# Extracellular matrix-enriched proteome of human triple-negative breast cancer and adjacent breast tissue (1 to 268 of 536)

Surgical tissue from women with triple-negative breast cancer was processed with a method designed to enrich the extracellular matrix (the matrisome). The material includes both tumour and histologically normal tissue adjacent to it. Triple-negative tumours lack oestrogen and progesterone receptors and HER2 amplification, and they often carry a dense, remodelled stroma. Proteins were solubilised in urea and treated with PNGase F to strip N-linked glycans before digestion.

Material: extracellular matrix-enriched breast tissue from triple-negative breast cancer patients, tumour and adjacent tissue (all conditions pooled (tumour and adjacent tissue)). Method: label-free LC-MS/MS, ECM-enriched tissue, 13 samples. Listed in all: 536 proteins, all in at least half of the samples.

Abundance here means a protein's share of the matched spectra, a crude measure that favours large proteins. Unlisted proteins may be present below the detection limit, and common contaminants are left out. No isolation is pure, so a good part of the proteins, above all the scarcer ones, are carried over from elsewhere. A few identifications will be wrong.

Collagen alpha-1(I) chain (COL1A1) [P02452]: 4%; Myosin-9 (MYH9) [P35579]: 3.8%; Vimentin (VIM) [P08670]: 3.5%; Fibronectin (FN1) [P02751]: 2.9%; Actin, cytoplasmic 1 (ACTB) [P60709]: 2.6%; Collagen alpha-1(XII) chain (COL12A1) [Q99715]: 2.6%; Collagen alpha-3(VI) chain (COL6A3) [P12111]: 2.5%; Prelamin-A/C (LMNA) [P02545]: 2.3%; Filamin-A (FLNA) [P21333]: 1.9%; Collagen alpha-2(I) chain (COL1A2) [P08123]: 1.8%; Fibrinogen alpha chain (FGA) [P02671]: 1.6%, seen in 12 of 13; Albumin (ALB) [P02768]: 1.4%; Fibrinogen gamma chain (FGG) [P02679]: 1.3%; Plectin (PLEC) [Q15149]: 1.3%; Tenascin (TNC) [P24821]: 1.1%; Fibrinogen beta chain (FGB) [P02675]: 1.1%.
Lamin-B1 (LMNB1) [P20700]: 0.94%; Histone H2B type 1-D (H2BC5) [P58876]: 0.88%; Tubulin beta chain (TUBB) [P07437]: 0.88%; Keratin, type II cytoskeletal 8 (KRT8) [P05787]: 0.82%; Basement membrane-specific heparan sulfate proteoglycan core protein (HSPG2) [P98160]: 0.78%; Desmoplakin (DSP) [P15924]: 0.78%; Tubulin alpha-1B chain (TUBA1B) [P68363]: 0.77%; Endoplasmic reticulum chaperone BiP (HSPA5) [P11021]: 0.77%; Protein disulfide-isomerase A3 (PDIA3) [P30101]: 0.76%; Histone H2AX (H2AX) [P16104]: 0.72%; Keratin, type I cytoskeletal 19 (KRT19) [P08727]: 0.7%; Histone H1.4 (H1-4) [P10412]: 0.64%; Fibrillin-1 (FBN1) [P35555]: 0.61%; Elongation factor 2 (EEF2) [P13639]: 0.58%, seen in 12 of 13; Non-selective voltage-gated ion channel VDAC1 (VDAC1) [P21796]: 0.57%; Elongation factor 1-alpha 1 (EEF1A1) [P68104]: 0.57%.
Immunoglobulin kappa light chain (P0DOX7): 0.55%; Dolichyl-diphosphooligosaccharide--protein glycosyltransferase subunit 1 (RPN1) [P04843]: 0.55%; Heat shock cognate 71 kDa protein (HSPA8) [P11142]: 0.54%; ATP synthase F(1) complex subunit alpha, mitochondrial (ATP5F1A) [P25705]: 0.52%; Gelsolin (GSN) [P06396]: 0.51%; Cytoskeleton-associated protein 4 (CKAP4) [Q07065]: 0.51%; Heterogeneous nuclear ribonucleoprotein M (HNRNPM) [P52272]: 0.51%; Collagen alpha-1(VI) chain (COL6A1) [P12109]: 0.48%; Glyceraldehyde-3-phosphate dehydrogenase (GAPDH) [P04406]: 0.47%; Heat shock protein HSP 90-beta (HSP90AB1) [P08238]: 0.43%, seen in 12 of 13; Filamin-B (FLNB) [O75369]: 0.42%; Heat shock protein beta-1 (HSPB1) [P04792]: 0.41%; Endoplasmin (HSP90B1) [P14625]: 0.41%; Calnexin (CANX) [P27824]: 0.39%; Prohibitin-2 (PHB2) [Q99623]: 0.39%; Immunoglobulin lambda constant 2 (IGLC2) [P0DOY2]: 0.39%.
60 kDa heat shock protein, mitochondrial (HSPD1) [P10809]: 0.38%; Ubiquitin-ribosomal protein eL40 fusion protein (UBA52) [P62987]: 0.38%; Myosin light polypeptide 6 (MYL6) [P60660]: 0.37%; Prohibitin 1 (PHB1) [P35232]: 0.37%; Protein disulfide-isomerase (P4HB) [P07237]: 0.36%, seen in 12 of 13; Histone H1.0 (H1-0) [P07305]: 0.36%; Stress-70 protein, mitochondrial (HSPA9) [P38646]: 0.35%; Heterogeneous nuclear ribonucleoproteins C1/C2 (HNRNPC) [P07910]: 0.35%; Keratin, type II cytoskeletal 7 (KRT7) [P08729]: 0.35%, seen in 12 of 13; Collagen alpha-2(VI) chain (COL6A2) [P12110]: 0.34%; Histone H3.1 (H3C1) [P68431]: 0.33%; Nuclear mitotic apparatus protein 1 (NUMA1) [Q14980]: 0.32%; Periostin (POSTN) [Q15063]: 0.31%, seen in 12 of 13; Clusterin (CLU) [P10909]: 0.31%, seen in 12 of 13; Immunoglobulin gamma-1 heavy chain (P0DOX5): 0.3%; Apolipoprotein E (APOE) [P02649]: 0.3%, seen in 10 of 13.
Histone H1.5 (H1-5) [P16401]: 0.3%; Lamin-B2 (LMNB2) [Q03252]: 0.3%; Annexin A2 (ANXA2) [P07355]: 0.29%; Core histone macro-H2A.1 (MACROH2A1) [O75367]: 0.29%, seen in 12 of 13; Non-selective voltage-gated ion channel VDAC2 (VDAC2) [P45880]: 0.28%; Talin-1 (TLN1) [Q9Y490]: 0.27%, seen in 12 of 13; Protein-glutamine gamma-glutamyltransferase 2 (TGM2) [P21980]: 0.27%; Neuroblast differentiation-associated protein AHNAK (AHNAK) [Q09666]: 0.27%, seen in 12 of 13; Histone H4 (H4C1) [P62805]: 0.27%; ADP/ATP translocase 2 (SLC25A5) [P05141]: 0.27%; Prolargin (PRELP) [P51888]: 0.27%, seen in 12 of 13; Plasminogen (PLG) [P00747]: 0.26%, seen in 11 of 13; Protein S100-A11 (S100A11) [P31949]: 0.26%; Heterogeneous nuclear ribonucleoprotein K (HNRNPK) [P61978]: 0.26%; Decorin (DCN) [P07585]: 0.25%; Lumican (LUM) [P51884]: 0.25%.
B-cell receptor-associated protein 31 (BCAP31) [P51572]: 0.25%; Heat shock 70 kDa protein 1A (HSPA1A) [P0DMV8]: 0.23%, seen in 11 of 13; Thrombospondin-1 (THBS1) [P07996]: 0.23%, seen in 9 of 13; Sodium/potassium-transporting ATPase subunit alpha-1 (ATP1A1) [P05023]: 0.23%; Keratin, type I cytoskeletal 18 (KRT18) [P05783]: 0.23%, seen in 11 of 13; Immunoglobulin heavy constant mu (IGHM) [P01871]: 0.23%; Galectin-1 (LGALS1) [P09382]: 0.23%; 14-3-3 protein theta (YWHAQ) [P27348]: 0.22%; Peptidyl-prolyl cis-trans isomerase B (PPIB) [P23284]: 0.22%; EMILIN-1 (EMILIN1) [Q9Y6C2]: 0.22%; Peroxiredoxin-1 (PRDX1) [Q06830]: 0.22%, seen in 12 of 13; Poly(rC)-binding protein 1 (PCBP1) [Q15365]: 0.21%; Large ribosomal subunit protein uL3 (RPL3) [P39023]: 0.21%; MICOS complex subunit MIC60 (IMMT) [Q16891]: 0.21%; Tropomyosin alpha-4 chain (TPM4) [P67936]: 0.21%; Protein disulfide-isomerase A4 (PDIA4) [P13667]: 0.2%, seen in 12 of 13.
Myristoylated alanine-rich C-kinase substrate (MARCKS) [P29966]: 0.2%, seen in 11 of 13; Pyruvate kinase PKM (PKM) [P14618]: 0.2%, seen in 11 of 13; Vitronectin (VTN) [P04004]: 0.19%, seen in 12 of 13; Calmodulin-1 (CALM1) [P0DP23]: 0.18%, seen in 12 of 13; Triosephosphate isomerase (TPI1) [P60174]: 0.18%, seen in 11 of 13; Alpha-enolase (ENO1) [P06733]: 0.18%, seen in 9 of 13; Small ribosomal subunit protein RACK1 (RACK1) [P63244]: 0.18%; Heterogeneous nuclear ribonucleoprotein U (HNRNPU) [Q00839]: 0.18%, seen in 10 of 13; Immunoglobulin heavy constant alpha 1 (IGHA1) [P01876]: 0.18%, seen in 12 of 13; Sarcoplasmic/endoplasmic reticulum calcium ATPase 2 (ATP2A2) [P16615]: 0.18%; Small ribosomal subunit protein uS3 (RPS3) [P23396]: 0.18%; Heat shock protein HSP 90-alpha (HSP90AA1) [P07900]: 0.18%, seen in 11 of 13; Hemoglobin subunit beta (HBB) [P68871]: 0.17%; Myosin-10 (MYH10) [P35580]: 0.17%, seen in 12 of 13; Phosphoglycerate kinase 1 (PGK1) [P00558]: 0.17%, seen in 12 of 13; ATP synthase F(1) complex subunit beta, mitochondrial (ATP5F1B) [P06576]: 0.16%.
Heterogeneous nuclear ribonucleoproteins A2/B1 (HNRNPA2B1) [P22626]: 0.16%, seen in 11 of 13; Vitamin D-binding protein (GC) [P02774]: 0.16%, seen in 7 of 13; Trifunctional enzyme subunit alpha, mitochondrial (HADHA) [P40939]: 0.16%, seen in 11 of 13; Collagen alpha-1(XIV) chain (COL14A1) [Q05707]: 0.16%, seen in 9 of 13; Cofilin-1 (CFL1) [P23528]: 0.16%, seen in 12 of 13; Laminin subunit gamma-1 (LAMC1) [P11047]: 0.15%, seen in 11 of 13; Integrin beta-1 (ITGB1) [P05556]: 0.15%, seen in 10 of 13; Transitional endoplasmic reticulum ATPase (VCP) [P55072]: 0.15%, seen in 11 of 13; Clathrin heavy chain 1 (CLTC) [Q00610]: 0.15%; 14-3-3 protein zeta/delta (YWHAZ) [P63104]: 0.15%; Nucleophosmin (NPM1) [P06748]: 0.15%, seen in 11 of 13; HLA class I histocompatibility antigen, A alpha chain (HLA-A) [P04439]: 0.15%, seen in 12 of 13; Eukaryotic initiation factor 4A-I (EIF4A1) [P60842]: 0.15%; Collagen alpha-1(III) chain (COL3A1) [P02461]: 0.14%, seen in 10 of 13; Protein ERGIC-53 (LMAN1) [P49257]: 0.14%, seen in 12 of 13; Small ribosomal subunit protein uS5 (RPS2) [P15880]: 0.14%, seen in 11 of 13.
Spectrin alpha chain, non-erythrocytic 1 (SPTAN1) [Q13813]: 0.14%, seen in 9 of 13; Small ribosomal subunit protein eS4, X isoform (RPS4X) [P62701]: 0.14%; ATP-dependent RNA helicase A (DHX9) [Q08211]: 0.13%; Stomatin-like protein 2, mitochondrial (STOML2) [Q9UJZ1]: 0.13%, seen in 11 of 13; Protein PML (PML) [P29590]: 0.13%, seen in 12 of 13; Solute carrier family 25 member 3 (SLC25A3) [Q00325]: 0.13%, seen in 12 of 13; Biglycan (BGN) [P21810]: 0.13%, seen in 12 of 13; Non-histone chromosomal protein HMG-14 (HMGN1) [P05114]: 0.13%, seen in 9 of 13; Alpha-actinin-4 (ACTN4) [O43707]: 0.13%, seen in 11 of 13; Large ribosomal subunit protein P2 (RPLP2) [P05387]: 0.13%; Large ribosomal subunit protein uL30 (RPL7) [P18124]: 0.12%; Reticulocalbin-1 (RCN1) [Q15293]: 0.12%, seen in 12 of 13; Large ribosomal subunit protein uL10 (RPLP0) [P05388]: 0.12%; Small ribosomal subunit protein uS2B (RPSA2) [A0A8I5KQE6]: 0.12%, seen in 12 of 13; Myosin regulatory light chain 12A (MYL12A) [P19105]: 0.12%; Tropomyosin beta chain (TPM2) [P07951]: 0.12%, seen in 12 of 13.
Ras-related protein Rab-1A (RAB1A) [P62820]: 0.12%; Alpha-1-antitrypsin (SERPINA1) [P01009]: 0.12%, seen in 11 of 13; Myosin-14 (MYH14) [Q7Z406]: 0.12%, seen in 10 of 13; Fructose-bisphosphate aldolase A (ALDOA) [P04075]: 0.11%, seen in 11 of 13; Coagulation factor XIII A chain (F13A1) [P00488]: 0.11%, seen in 11 of 13; Collagen alpha-2(V) chain (COL5A2) [P05997]: 0.11%, seen in 11 of 13; Matrix-remodeling-associated protein 5 (MXRA5) [Q9NR99]: 0.11%, seen in 9 of 13; Staphylococcal nuclease domain-containing protein 1 (SND1) [Q7KZF4]: 0.11%, seen in 11 of 13; Probable ATP-dependent RNA helicase DDX17 (DDX17) [Q92841]: 0.11%; Complement C3 (C3) [P01024]: 0.11%, seen in 12 of 13; Transforming growth factor-beta-induced protein ig-h3 (TGFBI) [Q15582]: 0.11%, seen in 12 of 13; Collagen alpha-1(XI) chain (COL11A1) [P12107]: 0.11%, seen in 10 of 13; Immunoglobulin heavy constant gamma 3 (IGHG3) [P01860]: 0.11%, seen in 9 of 13; ATP synthase F(1) complex subunit gamma, mitochondrial (ATP5F1C) [P36542]: 0.11%, seen in 8 of 13; High mobility group protein HMG-I/HMG-Y (HMGA1) [P17096]: 0.11%, seen in 11 of 13; Nucleolin (NCL) [P19338]: 0.11%, seen in 11 of 13.
Fibulin-2 (FBLN2) [P98095]: 0.11%, seen in 10 of 13; Large ribosomal subunit protein uL4 (RPL4) [P36578]: 0.11%, seen in 9 of 13; D-3-phosphoglycerate dehydrogenase (PHGDH) [O43175]: 0.11%, seen in 10 of 13; Neutrophil defensin 3 (DEFA3) [P59666]: 0.11%, seen in 10 of 13; Mimecan (OGN) [P20774]: 0.1%; Histone H1.3 (H1-3) [P16402]: 0.1%; Ras-related protein Rab-5C (RAB5C) [P51148]: 0.1%, seen in 12 of 13; Spectrin beta chain, non-erythrocytic 1 (SPTBN1) [Q01082]: 0.1%, seen in 11 of 13; Caldesmon (CALD1) [Q05682]: 0.1%, seen in 9 of 13; Integrin beta-2 (ITGB2) [P05107]: 0.1%, seen in 9 of 13; ADP-ribosylation factor 1 (ARF1) [P84077]: 0.098%, seen in 12 of 13; Mitochondrial import receptor subunit TOM22 homolog (TOMM22) [Q9NS69]: 0.098%, seen in 12 of 13; Transcription intermediary factor 1-beta (TRIM28) [Q13263]: 0.097%, seen in 12 of 13; Membrane-associated progesterone receptor component 1 (PGRMC1) [O00264]: 0.097%, seen in 9 of 13; Heterogeneous nuclear ribonucleoprotein A3 (HNRNPA3) [P51991]: 0.097%, seen in 12 of 13; Annexin A1 (ANXA1) [P04083]: 0.096%, seen in 11 of 13.
ATP synthase peripheral stalk subunit d, mitochondrial (ATP5PD) [O75947]: 0.096%, seen in 11 of 13; Serotransferrin (TF) [P02787]: 0.096%, seen in 10 of 13; Small ribosomal subunit protein uS17 (RPS11) [P62280]: 0.096%, seen in 11 of 13; Actin, aortic smooth muscle (ACTA2) [P62736]: 0.096%, seen in 12 of 13; Dolichyl-diphosphooligosaccharide--protein glycosyltransferase subunit 2 (RPN2) [P04844]: 0.095%, seen in 12 of 13; Dolichyl-diphosphooligosaccharide--protein glycosyltransferase 48 kDa subunit (DDOST) [P39656]: 0.095%; T-complex protein 1 subunit epsilon (CCT5) [P48643]: 0.094%, seen in 11 of 13; Nidogen-1 (NID1) [P14543]: 0.094%, seen in 9 of 13; Large ribosomal subunit protein uL11 (RPL12) [P30050]: 0.093%; Protein transport protein Sec61 subunit beta (SEC61B) [P60468]: 0.093%, seen in 10 of 13; Serine/arginine-rich splicing factor 3 (SRSF3) [P84103]: 0.092%, seen in 10 of 13; Asporin (ASPN) [Q9BXN1]: 0.092%, seen in 12 of 13; Profilin-1 (PFN1) [P07737]: 0.092%, seen in 11 of 13; Chloride intracellular channel protein 1 (CLIC1) [O00299]: 0.092%, seen in 9 of 13; Large ribosomal subunit protein eL8 (RPL7A) [P62424]: 0.091%, seen in 12 of 13; Catenin alpha-1 (CTNNA1) [P35221]: 0.091%, seen in 10 of 13.
Large ribosomal subunit protein eL28 (RPL28) [P46779]: 0.09%, seen in 12 of 13; Adenylyl cyclase-associated protein 1 (CAP1) [Q01518]: 0.09%, seen in 12 of 13; Eukaryotic translation initiation factor 5A-1 (EIF5A) [P63241]: 0.089%, seen in 9 of 13; Actin-related protein 3 (ACTR3) [P61158]: 0.089%; Junction plakoglobin (JUP) [P14923]: 0.089%, seen in 10 of 13; Serpin H1 (SERPINH1) [P50454]: 0.088%, seen in 10 of 13; Immunoglobulin heavy constant gamma 2 (IGHG2) [P01859]: 0.088%, seen in 11 of 13; Collagen alpha-2(IV) chain (COL4A2) [P08572]: 0.088%, seen in 8 of 13; Thrombospondin-2 (THBS2) [P35442]: 0.088%, seen in 8 of 13; Isocitrate dehydrogenase [NADP], mitochondrial (IDH2) [P48735]: 0.086%, seen in 11 of 13; Inter-alpha-trypsin inhibitor heavy chain H2 (ITIH2) [P19823]: 0.085%, seen in 10 of 13; T-complex protein 1 subunit theta (CCT8) [P50990]: 0.085%, seen in 10 of 13; GTP-binding nuclear protein Ran (RAN) [P62826]: 0.085%, seen in 8 of 13; ATP synthase peripheral stalk subunit b, mitochondrial (ATP5PB) [P24539]: 0.084%, seen in 11 of 13; Adipocyte enhancer-binding protein 1 (AEBP1) [Q8IUX7]: 0.084%, seen in 9 of 13; Ras-related C3 botulinum toxin substrate 2 (RAC2) [P15153]: 0.083%, seen in 12 of 13.
Small ribosomal subunit protein eS1 (RPS3A) [P61247]: 0.083%, seen in 12 of 13; Calreticulin (CALR) [P27797]: 0.082%; Coronin-1A (CORO1A) [P31146]: 0.082%, seen in 8 of 13; ATP-dependent RNA helicase DDX3X (DDX3X) [O00571]: 0.082%, seen in 11 of 13; Cytochrome b-c1 complex subunit 6, mitochondrial (UQCRH) [P07919]: 0.081%, seen in 10 of 13; Guanine nucleotide-binding protein G(I)/G(S)/G(T) subunit beta-1 (GNB1) [P62873]: 0.081%, seen in 11 of 13; Fibulin-1 (FBLN1) [P23142]: 0.081%; Proteasome adapter and scaffold protein ECM29 (ECPAS) [Q5VYK3]: 0.081%, seen in 11 of 13; Non-selective voltage-gated ion channel VDAC3 (VDAC3) [Q9Y277]: 0.081%, seen in 11 of 13; Histone H1.2 (H1-2) [P16403]: 0.08%, seen in 9 of 13; Alpha-actinin-1 (ACTN1) [P12814]: 0.08%, seen in 12 of 13; Versican core protein (VCAN) [P13611]: 0.079%, seen in 12 of 13; Cytoplasmic dynein 1 heavy chain 1 (DYNC1H1) [Q14204]: 0.079%, seen in 10 of 13; Poly [ADP-ribose] polymerase 1 (PARP1) [P09874]: 0.079%, seen in 10 of 13; NHP2-like protein 1 (SNU13) [P55769]: 0.078%, seen in 11 of 13; Large ribosomal subunit protein eL34 (RPL34) [P49207]: 0.077%, seen in 8 of 13.
Cytochrome b-c1 complex subunit 2, mitochondrial (UQCRC2) [P22695]: 0.076%, seen in 12 of 13; Small ribosomal subunit protein uS13 (RPS18) [P62269]: 0.076%, seen in 11 of 13; Ubiquitin-like modifier-activating enzyme 1 (UBA1) [P22314]: 0.076%, seen in 7 of 13; RNA-binding protein Raly (RALY) [Q9UKM9]: 0.076%, seen in 9 of 13; Small ribosomal subunit protein eS19 (RPS19) [P39019]: 0.076%, seen in 9 of 13; T-complex protein 1 subunit gamma (CCT3) [P49368]: 0.074%, seen in 10 of 13; Ribosome-binding protein 1 (RRBP1) [Q9P2E9]: 0.074%, seen in 9 of 13; Brain acid soluble protein 1 (BASP1) [P80723]: 0.073%, seen in 9 of 13; Serine/arginine-rich splicing factor 1 (SRSF1) [Q07955]: 0.073%, seen in 10 of 13; Neutral alpha-glucosidase AB (GANAB) [Q14697]: 0.072%, seen in 12 of 13; Trifunctional enzyme subunit beta, mitochondrial (HADHB) [P55084]: 0.072%, seen in 11 of 13; Large ribosomal subunit protein eL13 (RPL13) [P26373]: 0.072%, seen in 12 of 13; Cytochrome c oxidase subunit 5B, mitochondrial (COX5B) [P10606]: 0.071%, seen in 10 of 13; Elongation factor 1-gamma (EEF1G) [P26641]: 0.07%, seen in 10 of 13; Poly(rC)-binding protein 2 (PCBP2) [Q15366]: 0.07%, seen in 9 of 13; Coatomer subunit alpha (COPA) [P53621]: 0.069%, seen in 9 of 13.
Heterogeneous nuclear ribonucleoprotein F (HNRNPF) [P52597]: 0.069%, seen in 10 of 13; Thioredoxin domain-containing protein 5 (TXNDC5) [Q8NBS9]: 0.068%, seen in 11 of 13; Glucosidase 2 subunit beta (PRKCSH) [P14314]: 0.068%, seen in 9 of 13; Small ribosomal subunit protein eS8 (RPS8) [P62241]: 0.068%, seen in 10 of 13; MICOS complex subunit MIC19 (CHCHD3) [Q9NX63]: 0.067%, seen in 12 of 13; HLA class I histocompatibility antigen, C alpha chain (HLA-C) [P10321]: 0.067%, seen in 9 of 13; Eukaryotic initiation factor 4A-III (EIF4A3) [P38919]: 0.066%, seen in 11 of 13; Emerin (EMD) [P50402]: 0.066%, seen in 11 of 13; Small ribosomal subunit protein uS11 (RPS14) [P62263]: 0.065%, seen in 10 of 13; X-ray repair cross-complementing protein 6 (XRCC6) [P12956]: 0.065%, seen in 10 of 13; Erlin-2 (ERLIN2) [O94905]: 0.065%, seen in 11 of 13; Ras GTPase-activating-like protein IQGAP1 (IQGAP1) [P46940]: 0.064%, seen in 10 of 13; Prothymosin alpha (PTMA) [P06454]: 0.064%, seen in 9 of 13; Signal peptide peptidase (HM13) [Q8TCT9]: 0.064%, seen in 11 of 13; F-actin-capping protein subunit alpha-1 (CAPZA1) [P52907]: 0.064%, seen in 11 of 13; T-complex protein 1 subunit beta (CCT2) [P78371]: 0.063%, seen in 10 of 13.
Transforming protein RhoA (RHOA) [P61586]: 0.062%, seen in 10 of 13; Septin-7 (SEPTIN7) [Q16181]: 0.062%, seen in 10 of 13; Cytochrome b-c1 complex subunit 1, mitochondrial (UQCRC1) [P31930]: 0.062%, seen in 12 of 13; Destrin (DSTN) [P60981]: 0.061%, seen in 12 of 13; Splicing factor, proline- and glutamine-rich (SFPQ) [P23246]: 0.06%, seen in 11 of 13; Fascin (FSCN1) [Q16658]: 0.06%, seen in 9 of 13; Peptidyl-prolyl cis-trans isomerase A (PPIA) [P62937]: 0.06%, seen in 7 of 13; 14-3-3 protein epsilon (YWHAE) [P62258]: 0.059%, seen in 11 of 13; Guanine nucleotide-binding protein G(I)/G(S)/G(O) subunit gamma-5 (GNG5) [P63218]: 0.059%, seen in 11 of 13; NADPH oxidase 2 (CYBB) [P04839]: 0.059%, seen in 10 of 13; Mitochondrial 2-oxoglutarate/malate carrier protein (SLC25A11) [Q02978]: 0.059%, seen in 10 of 13; C-1-tetrahydrofolate synthase, cytoplasmic (MTHFD1) [P11586]: 0.058%, seen in 9 of 13.

Collagens (fibrillar type I, beaded-filament type VI and FACIT type XII), fibronectin, tenascin-C, perlecan and fibrillin-1 rank high, as expected for a stroma-rich breast tumour matrix. Abundant cytoskeletal, nuclear (lamins, histones) and endoplasmic reticulum proteins also rank high, so the enrichment is partial and the list reflects much of the cellular material. Fibrinogen chains, albumin and immunoglobulins most likely come from blood and interstitial fluid retained in the tissue. Values are each protein's share of the spectra in the pooled sample, not absolute amounts.